Small molecules identified in mouse uterus by untargeted LC-MS/MS

Adult female mice received one intraperitoneal injection of ampicillin, vancomycin or saline and were dissected one or six days later, and samples from all of these conditions are pooled here. Samples of the uterine body and horns were homogenised, extracted in methanol and analysed by reverse-phase liquid chromatography with positive-mode tandem mass spectrometry. Compounds were named by matching their fragment spectra to reference libraries.

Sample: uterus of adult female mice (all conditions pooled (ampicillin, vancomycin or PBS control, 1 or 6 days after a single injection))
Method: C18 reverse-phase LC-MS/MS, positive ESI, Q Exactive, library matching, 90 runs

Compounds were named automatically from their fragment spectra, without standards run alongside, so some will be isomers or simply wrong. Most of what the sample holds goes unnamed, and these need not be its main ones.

| Name | Runs seen in |
| --- | --- |
| Phosphocholine | 88/90 |
| Pantothenic acid | 87/90 |
| Spermidine | 80/90 |
| Arginine | 73/90 |
| Glutamic acid | 72/90 |
| Ergothioneine | 66/90 |
| Glycerophosphocholine | 56/90 |
| Spermine | 55/90 |
| Taurine | 42/90 |
| N6-Succinyladenosine | 38/90 |
| Adenosine | 37/90 |
| Histidine | 27/90 |
| S-Adenosylmethionine | 16/90 |
| CAR 2:0 | 10/90 |
| Methionine | 9/90 |
| Riboflavin | 7/90 |

Spermidine was identified in most uterine samples, with spermine and S-adenosylmethionine also present. Polyamines are plentiful in the hormonally responsive, proliferating endometrium. The 90 samples come from only 30 mice, with several uterine sections taken from each, so they are not independent individuals.